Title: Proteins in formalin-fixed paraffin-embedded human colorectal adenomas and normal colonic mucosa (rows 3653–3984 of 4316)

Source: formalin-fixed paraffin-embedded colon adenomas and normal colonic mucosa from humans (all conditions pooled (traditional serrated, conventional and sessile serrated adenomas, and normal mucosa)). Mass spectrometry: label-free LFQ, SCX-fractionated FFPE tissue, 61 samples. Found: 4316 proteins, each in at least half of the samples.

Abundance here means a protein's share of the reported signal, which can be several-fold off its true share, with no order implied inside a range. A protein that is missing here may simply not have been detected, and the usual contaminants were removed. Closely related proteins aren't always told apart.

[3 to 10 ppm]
Aladin (AAAS); Alanyl-tRNA editing protein Aarsd1 (AARSD1); L-aminoadipate-semialdehyde dehydrogenase-phosphopantetheinyl transferase (AASDHPPT); ATP-dependent translocase ABCB1 (ABCB1); ATP-binding cassette sub-family B member 10, mitochondrial (ABCB10); Multidrug resistance-associated protein 1 (ABCC1); Peroxisomal acyl-coenzyme A oxidase 3 (ACOX3); Adenosine deaminase (ADA); Alcohol dehydrogenase 6 (ADH6); Adipocyte enhancer-binding protein 1 (AEBP1); Afamin (AFM); Aftiphilin (AFTPH); Protein argonaute-1 (AGO1); Alpha-hemoglobin-stabilizing protein (AHSP); Ferroptosis suppressor protein 1 (AIFM2); Ankyrin repeat domain-containing protein 13A (ANKRD13A).
Serine/threonine-protein phosphatase 6 regulatory ankyrin repeat subunit A (ANKRD28); Serine/threonine-protein phosphatase 6 regulatory ankyrin repeat subunit B (ANKRD44); Ankyrin repeat and SAM domain-containing protein 1A (ANKS1A); Apoptotic protease-activating factor 1 (APAF1); Amyloid beta A4 precursor protein-binding family B member 1-interacting protein (APBB1IP); Methylthioribulose-1-phosphate dehydratase (APIP); Apolipoprotein C-II (APOC2); Serine/threonine-protein kinase A-Raf (ARAF); Arf-GAP with Rho-GAP domain, ANK repeat and PH domain-containing protein 1 (ARAP1); Rho GTPase-activating protein 26 (ARHGAP26); Rho GTPase-activating protein 27 (ARHGAP27); ADP-ribosylation factor-like protein 6-interacting protein 4 (ARL6IP4); Arf-GAP with SH3 domain, ANK repeat and PH domain-containing protein 2 (ASAP2); ATP synthase protein 8 (ATP8); Probable phospholipid-transporting ATPase IIA (ATP9A); Transcriptional regulator ATRX (ATRX).
Ataxin-2 (ATXN2); BRISC and BRCA1-A complex member 2 (BABAM2); Basal cell adhesion molecule (BCAM); BRCA2 and CDKN1A-interacting protein (BCCIP); 2-oxoisovalerate dehydrogenase subunit beta, mitochondrial (BCKDHB); B-cell lymphoma/leukemia 10 (BCL10); Non-specific protein-tyrosine kinase (BCR/ABL); BET1-like protein (BET1L); Bridging integrator 2 (BIN2); Biogenesis of lysosome-related organelles complex 1 subunit 3 (BLOC1S3); Vesicle transport protein SEC20 (BNIP1); TATA-binding protein-associated factor 172 (BTAF1); Uncharacterized protein C11orf98 (C11orf98); Uncharacterized protein C6orf132 (C6orf132); Complement component C8 gamma chain (C8G); Carbonic anhydrase 4 (CA4).
Calpain-9 (CAPN9); Core-binding factor subunit beta (CBFB); Coiled-coil domain-containing protein 25 (CCDC25); Vacuolar fusion protein CCZ1 homolog (CCZ1/CCZ1B); Cdc42 effector protein 4 (CDC42EP4); Cadherin-related family member 2 (CDHR2); Cell adhesion molecule CEACAM6 (CEACAM6); Cell surface hyaluronidase CEMIP2 (CEMIP2); Centrosomal protein of 170 kDa protein B (CEP170B); Ceramide transfer protein (CERT1); Centrin-2 (CETN2); MICOS complex subunit MIC25 (CHCHD6); Chromodomain-helicase-DNA-binding protein 1-like (CHD1L); Charged multivesicular body protein 4c (CHMP4C); Probable cytosolic iron-sulfur protein assembly protein CIAO1 (CIAO1); Tetranectin (CLEC3B).
Lipid scramblase CLPTM1L (CLPTM1L); CCHC-type zinc finger nucleic acid binding protein (CNBP); CCR4-NOT transcription complex subunit 11 (CNOT11); CCR4-NOT transcription complex subunit 2 (CNOT2); CCR4-NOT transcription complex subunit 7 (CNOT7); Protein canopy homolog 3 (CNPY3); Coilin (COIL); Collagen alpha-1(XXVIII) chain (COL28A1); Ubiquinone biosynthesis O-methyltransferase, mitochondrial (COQ3); Heme A synthase COX15 (COX15); Cytochrome c oxidase subunit 3 (COX3); Carboxypeptidase B (CPB1); CREB-binding protein (CREBBP); CTD small phosphatase-like protein 2 (CTDSPL2); CWF19-like protein 1 (CWF19L1); Cytochrome P450 3A5 (CYP3A5).
Lariat debranching enzyme (DBR1); mRNA-decapping enzyme 1A (DCP1A); Probable ATP-dependent RNA helicase DDX41 (DDX41); Probable ATP-dependent RNA helicase DDX47 (DDX47); ATP-dependent RNA helicase DDX54 (DDX54); DENN domain-containing protein 10 (DENND10/DENND10P1); Dematin (DMTN); Dedicator of cytokinesis protein 10 (DOCK10); Zinc finger protein ubi-d4 (DPF2); Dystrobrevin alpha (DTNA); Dual oxidase 2 (DUOX2); Dysferlin (DYSF); Nondiscriminating glutamyl-tRNA synthetase EARS2, mitochondrial (EARS2); Enhancer of mRNA-decapping protein 3 (EDC3); EGF-containing fibulin-like extracellular matrix protein 1 (EFEMP1); Etoposide-induced protein 2.4 homolog (EI24).
Eukaryotic translation initiation factor 2D (EIF2D); Endosome/lysosome-associated apoptosis and autophagy regulator 1 (ELAPOR1); ETS-related transcription factor Elf-3 (ELF3); EMILIN-2 (EMILIN2); Erbin (ERBIN); ELKS/Rab6-interacting/CAST family member 1 (ERC1); DNA excision repair protein ERCC-5 (ERCC5); Endoplasmic reticulum-Golgi intermediate compartment protein 3 (ERGIC3); Exonuclease 3'-5' domain-containing protein 2 (EXD2); Exocyst complex component 6 (EXOC6); Protein FAM234A (FAM234A); Protein FAM50A (FAM50A); Protein FAM98C (FAM98C); F-box/LRR-repeat protein 8 (FBXL8); F-box only protein 22 (FBXO22); Adrenodoxin, mitochondrial (FDX1).
Fer-1-like protein 6 (FER1L6); Fibroleukin (FGL2); Acidic fibroblast growth factor intracellular-binding protein (FIBP); Peptidyl-prolyl cis-trans isomerase FKBP10 (FKBP10); Ketosamine-3-kinase (FN3KRP); Focadhesin (FOCAD); RNA-binding protein FXR2 (FXR2); Glutamyl-tRNA(Gln) amidotransferase subunit B, mitochondrial (GATB); Glutamine amidotransferase-like class 1 domain-containing protein 1 (GATD1); Glutamate--cysteine ligase regulatory subunit (GCLM); Alpha-galactosidase A (GLA); GEM-interacting protein (GMIP); Guanine nucleotide-binding protein G(i) subunit alpha-1 (GNAI1); Dihydroxyacetone phosphate acyltransferase (GNPAT); Vesicle transport protein GOT1B (GOLT1B); GPN-loop GTPase 1 (GPN1).
G protein-regulated inducer of neurite outgrowth 3 (GPRIN3); GRAM domain-containing protein 4 (GRAMD4); Glutamate-rich WD repeat-containing protein 1 (GRWD1); Gelsolin (GSN); General transcription factor 3C polypeptide 5 (GTF3C5); Histidine--tRNA ligase, mitochondrial (HARS2); Holocytochrome c-type synthase (HCCS); Guanosine-3',5'-bis(diphosphate) 3'-pyrophosphohydrolase MESH1 (HDDC3); Protein HEXIM1 (HEXIM1); HLA class II histocompatibility antigen, DQ beta 1 chain (HLA-DQB1); Hepatocyte nuclear factor 4-alpha (HNF4A); Heat shock 70 kDa protein 13 (HSPA13); Heat shock 70 kDa protein 4L (HSPA4L); Huntingtin-interacting protein K (HYPK); Intraflagellar transport protein 25 homolog (IFT25); Immunoglobulin lambda variable 3-19 (IGLV3-19).
Inhibitor of nuclear factor kappa-B kinase subunit beta (IKBKB); Interferon regulatory factor 2-binding protein 1 (IRF2BP1); Iron-sulfur cluster assembly 2 homolog, mitochondrial (ISCA2); Inositol 1,4,5-trisphosphate-gated calcium channel ITPR1 (ITPR1); Protein jagunal homolog 1 (JAGN1); Histone acetyltransferase KAT7 (KAT7); Kallikrein-1 (KLK1); Ragulator complex protein LAMTOR2 (LAMTOR2); La-related protein 4 (LARP4); Ribosomal biogenesis protein LAS1L (LAS1L); Left-right determination factor 1 (LEFTY1/LEFTY2); DNA ligase 1 (LIG1); Lysosomal acid lipase/cholesteryl ester hydrolase (LIPA); Lysophosphatidylcholine acyltransferase 1 (LPCAT1); Acyl-CoA:lysophosphatidylglycerol acyltransferase 1 (LPGAT1); DISP complex protein LRCH3 (LRCH3).
Leucine-rich repeat and calponin homology domain-containing protein 4 (LRCH4); U6 snRNA-associated Sm-like protein LSm1 (LSM1); Protein LSM12 (LSM12); Protein LSM14 homolog B (LSM14B); Mitotic spindle assembly checkpoint protein MAD1 (MAD1L1); Endoplasmic reticulum mannosyl-oligosaccharide 1,2-alpha-mannosidase (MAN1B1); Beta-mannosidase (MANBA); Dual specificity mitogen-activated protein kinase kinase 4 (MAP2K4); Microtubule-associated protein RP/EB family member 3 (MAPRE3); Matrilin-2 (MATN2); Methyl-CpG-binding domain protein 2 (MBD2); Mediator of DNA damage checkpoint protein 1 (MDC1); tRNA (guanine-N(7)-)-methyltransferase (METTL1); Microfibrillar-associated protein 5 (MFAP5); Alpha-1,6-mannosyl-glycoprotein 2-beta-N-acetylglucosaminyltransferase (MGAT2); MICAL-like protein 2 (MICALL2).
Uncharacterized protein MISP3 (MISP3); Matrix metalloproteinase-9 (MMP9); MOB kinase activator 2 (MOB2); DNA-3-methyladenine glycosylase (MPG); Myelin protein zero-like protein 1 (MPZL1); rRNA methyltransferase 3, mitochondrial (MRM3); Large ribosomal subunit protein mL53 (MRPL53); Small ribosomal subunit protein bS21m (MRPS21); Mitochondrial amidoxime-reducing component 1 (MTARC1); Bifunctional methylenetetrahydrofolate dehydrogenase/cyclohydrolase, mitochondrial (MTHFD2); N-alpha-acetyltransferase 30 (NAA30); Condensin complex subunit 1 (NCAPD2); Neutrophil cytosol factor 2 (NCF2); Cytoplasmic protein NCK2 (NCK2); NCK-interacting protein with SH3 domain (NCKIPSD); Adaptin ear-binding coat-associated protein 1 (NECAP1).
Neuronal growth regulator 1 (NEGR1); Negative elongation factor E (NELFE); Nuclear factor 1 A-type (NFIA); Nuclear factor 1 C-type (NFIC); Nuclear transcription factor Y subunit gamma (NFYC); Nipped-B-like protein (NIPBL); Nicotinamide/nicotinic acid mononucleotide adenylyltransferase 1 (NMNAT1); NmrA-like family domain-containing protein 1 (NMRAL1); Cytosolic Fe-S cluster assembly factor NUBP1 (NUBP1); NudC domain-containing protein 3 (NUDCD3); Nucleotide triphosphate diphosphatase NUDT15 (NUDT15); ADP-ribose pyrophosphatase, mitochondrial (NUDT9); NXPE family member 1 (NXPE1); 2'-5'-oligoadenylate synthase 1 (OAS1); Alpha-1-acid glycoprotein 2 (ORM2); Oxysterol-binding protein-related protein 9 (OSBPL9).
Platelet-activating factor acetylhydrolase 2, cytoplasmic (PAFAH2); Paralemmin-1 (PALM); Protein mono-ADP-ribosyltransferase PARP9 (PARP9); Probable proline--tRNA ligase, mitochondrial (PARS2); [Pyruvate dehydrogenase [acetyl-transferring]]-phosphatase 1, mitochondrial (PDP1); Protein pelota homolog (PELO); PRKCA-binding protein (PICK1); GPI ethanolamine phosphate transferase 3, catalytic subunit (PIGO); GPI-anchor transamidase component PIGT (PIGT); Phosphatidylinositol 3-kinase regulatory subunit alpha (PIK3R1); Phosphoinositide 3-kinase regulatory subunit 4 (PIK3R4); Plakophilin-4 (PKP4); Pleckstrin-2 (PLEK2); Plexin-A2 (PLXNA2); Xaa-Arg dipeptidase (PM20D2); DNA-directed RNA polymerase II subunit RPB4 (POLR2D).
Peptidyl-prolyl cis-trans isomerase G (PPIG); Protein phosphatase 1 regulatory subunit 12B (PPP1R12B); Serine/threonine-protein phosphatase 2B catalytic subunit beta isoform (PPP3CB); Serine/threonine-protein phosphatase 4 regulatory subunit 2 (PPP4R2); Serine/threonine-protein phosphatase 6 regulatory subunit 2 (PPP6R2); Proteoglycan 3 (PRG3); Pre-mRNA-splicing factor 38A (PRPF38A); Myeloblastin (PRTN3); Protein prune homolog 2 (PRUNE2); Prostamide/prostaglandin F synthase (PRXL2B); Proteasome activator complex subunit 4 (PSME4); Inactive tyrosine-protein kinase 7 (PTK7); Tyrosine-protein phosphatase non-receptor type 12 (PTPN12); Receptor-type tyrosine-protein phosphatase epsilon (PTPRE); Pyrroline-5-carboxylate reductase 3 (PYCR3); Glycogen phosphorylase, muscle form (PYGM).
SCCA2/SCCA1 fusion protein isoform 1 (Q5K634); Queuine tRNA-ribosyltransferase catalytic subunit 1 (QTRT1); Ras-related protein Rab-4B (RAB4B); mRNA export factor RAE1 (RAE1); Ral GTPase-activating protein subunit alpha-1 (RALGAPA1); Rap1 GTPase-activating protein 1 (RAP1GAP); RasGAP-activating-like protein 1 (RASAL1); Retinoblastoma-binding protein 5 (RBBP5); RNA-binding protein 27 (RBM27); RCC1-like G exchanging factor-like protein (RCC1L); RalBP1-associated Eps domain-containing protein 1 (REPS1); Protein RER1 (RER1); Replication factor C subunit 3 (RFC3); Replication factor C subunit 5 (RFC5); Antiviral innate immune response receptor RIG-I (RIGI); Ribosomal oxygenase 2 (RIOX2).
Required for meiotic nuclear division protein 1 homolog (RMND1); mRNA cap guanine-N(7) methyltransferase (RNMT); Ribulose-phosphate 3-epimerase (RPE); Regulatory-associated protein of mTOR (RPTOR); Ribonucleoside-diphosphate reductase subunit M2 B (RRM2B); Ribosomal RNA processing protein 1 homolog B (RRP1B); Ribosome biogenesis regulatory protein homolog (RRS1); Protein strawberry notch homolog 1 (SBNO1); Protein SCAF11 (SCAF11); Selenocysteine lyase (SCLY); Protein adenylyltransferase SelO, mitochondrial (SELENOO); Septin-1 (SEPTIN1); Kallistatin (SERPINA4); Glia-derived nexin (SERPINE2); Shiftless antiviral inhibitor of ribosomal frameshifting protein (SHFL); Leucine-rich repeat protein SHOC-2 (SHOC2).
Signal-induced proliferation-associated protein 1 (SIPA1); Solute carrier family 12 member 7 (SLC12A7); Solute carrier family 12 member 9 (SLC12A9); Neutral amino acid transporter A (SLC1A4); Small acidic protein (SMAP); Gamma-synuclein (SNCG); Beta-1-syntrophin (SNTB1); Sorting nexin-8 (SNX8); Signal peptidase complex subunit 1 (SPCS1); Cytospin-B (SPECC1); Maspardin (SPG21); Serine/arginine-rich splicing factor 4 (SRSF4); Cohesin subunit SA-1 (STAG1); Signal-transducing adaptor protein 2 (STAP2); Striatin-3 (STRN3); Syntaxin-6 (STX6).
Sulfite oxidase, mitochondrial (SUOX); SYNPO protein (SYNPO); TBC1 domain family member 4 (TBC1D4); Tubulin-specific chaperone C (TBCC); Ribosome quality control complex subunit TCF25 (TCF25); Telomeric repeat-binding factor 2 (TERF2); Probable tRNA(His) guanylyltransferase (THG1L); Complex I assembly factor TIMMDC1, mitochondrial (TIMMDC1); Transducin-like enhancer protein 3 (TLE3); Bax inhibitor 1 (TMBIM6); Voltage-gated chloride channel TMC4 (TMC4); Transmembrane and ubiquitin-like domain-containing protein 1 (TMUB1); Thioredoxin-related transmembrane protein 4 (TMX4); TRAF2 and NCK-interacting protein kinase (TNIK); Transportin-2 (TNPO2); Torsin-1A (TOR1A).
Torsin-1B (TOR1B); Tripartite motif-containing protein 29 (TRIM29); Thyroid receptor-interacting protein 6 (TRIP6); tRNA (guanine(26)-N(2))-dimethyltransferase (TRMT1); Tubulin beta-4A chain (TUBB4A); Gamma-tubulin complex component 2 (TUBGCP2); Terminal uridylyltransferase 7 (TUT7); Thioredoxin domain-containing protein 9 (TXNDC9); Ubiquitin-like protein 4A (UBL4A); Ubiquinol-cytochrome c reductase complex assembly factor 1 (UQCC1); U3 small nucleolar RNA-associated protein 18 homolog (UTP18); Proto-oncogene vav (VAV1); Guanine nucleotide exchange factor VAV2 (VAV2); Vacuolar protein sorting-associated protein 26C (VPS26C); Tryptophan--tRNA ligase, mitochondrial (WARS2); Ribosome biogenesis protein WDR12 (WDR12).
WD repeat-containing protein 3 (WDR3); WD repeat-containing protein 43 (WDR43); WD repeat-containing protein 5 (WDR5); WD repeat-containing protein 55 (WDR55); WD repeat-containing protein 81 (WDR81); Pre-mRNA-splicing regulator WTAP (WTAP); NEDD4-like E3 ubiquitin-protein ligase WWP2 (WWP2); Y-box-binding protein 2 (YBX2); Zinc finger CCHC domain-containing protein 8 (ZCCHC8); Palmitoyltransferase ZDHHC13 (ZDHHC13); Palmitoyltransferase ZDHHC5 (ZDHHC5); Zinc finger protein 185 (ZNF185).